**Myocardium of 4-month-old dystrophin-deficient pigs versus wild type**

Heart muscle from 4-month-old male pigs carrying a frameshifting deletion of dystrophin exon 52 was compared with that of wild-type pigs of the same age. These pigs lack dystrophin and develop progressive cardiac fibrosis and reduced ejection fraction, like boys with Duchenne muscular dystrophy.

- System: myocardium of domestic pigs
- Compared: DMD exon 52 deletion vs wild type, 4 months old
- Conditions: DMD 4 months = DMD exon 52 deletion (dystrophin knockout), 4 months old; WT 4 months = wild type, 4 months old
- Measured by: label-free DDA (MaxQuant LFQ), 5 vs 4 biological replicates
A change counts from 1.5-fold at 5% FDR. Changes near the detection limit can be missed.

Of 1134 proteins compared, none was higher and 1 lower in “DMD 4 months” than in “WT 4 months”.

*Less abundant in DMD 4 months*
Id	Name	Fold change	Consistent replicates	q
XP_003359993.1	alpha-1-syntrophin	3.2-fold	2/2	0.02

Alpha-1-syntrophin is part of the dystrophin-associated protein complex at the sarcolemma. It depends on dystrophin for its stability at the membrane, so its reduction is a direct consequence of the missing dystrophin.